## 2-Oxodecanoic acid

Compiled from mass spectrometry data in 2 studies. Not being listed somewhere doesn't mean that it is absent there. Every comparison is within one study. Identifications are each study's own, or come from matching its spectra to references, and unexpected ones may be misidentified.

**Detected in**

* left ventricle (Homo sapiens) | 1 study
* right atrium (Homo sapiens) | 1 study
* right ventricle (Homo sapiens) | 1 study
* heart (Mus musculus) | 1 study
* liver (Mus musculus) | 1 study